TY1B-OL (Transposon Ty1-OL Gag-Pol polyprotein), Saccharomyces cerevisiae

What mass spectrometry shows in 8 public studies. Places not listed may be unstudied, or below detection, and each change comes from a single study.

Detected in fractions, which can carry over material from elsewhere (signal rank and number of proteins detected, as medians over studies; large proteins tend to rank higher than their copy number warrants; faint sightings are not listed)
• cultured cells, insoluble fraction [rank 53 of 3300 (1 study)]
• cultured cells, vacuolar membrane [rank 81 of 2600 (1 study)]
• cultured cells, ribosomes [rank 300 of 1900 (1 study)]
• cultured cells, 24,000 g pellet [rank 640 of 3400 (1 study)]
• cultured cells, 12,000 g pellet [rank 750 of 3600 (1 study)]
• cultured cells, 1,000 g pellet [rank 1100 of 3900 (1 study)]

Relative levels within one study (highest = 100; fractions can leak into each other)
• fractions of cultured cells: 12,000 g pellet 100, 24,000 g pellet 95, 1,000 g pellet 73, 3,000 g pellet 71, down to 78,000 g pellet 28

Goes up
• nitrogen limitation (C/N 50) vs carbon limitation — Saccharomyces cerevisiae chemostat cultures at dilution rate 0.2 per hour — 1.3x (n=2)
• ubc4 deletion vs wild type — exponentially growing Saccharomyces cerevisiae W303 cells in YEPD medium at 25 °C — 2x (n=3)

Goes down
• desiccated and rehydrated soluble fraction vs total lysate — clarified lysate of Saccharomyces cerevisiae BY4742 cells from log-phase culture — 2.7x (n=3)
• 2 ug/ml tunicamycin (3 h) vs untreated — whole-cell homogenate of Saccharomyces cerevisiae (strain SSY122) cells grown in SCD medium — quantified only in untreated (n=3)

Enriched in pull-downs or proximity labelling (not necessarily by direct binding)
• GFP-Atg11 pull-down vs GFP alone — anti-GFP pull-downs from phosphate-starved Saccharomyces cerevisiae cells — quantified only in Atg11 with Pho81 (n=4)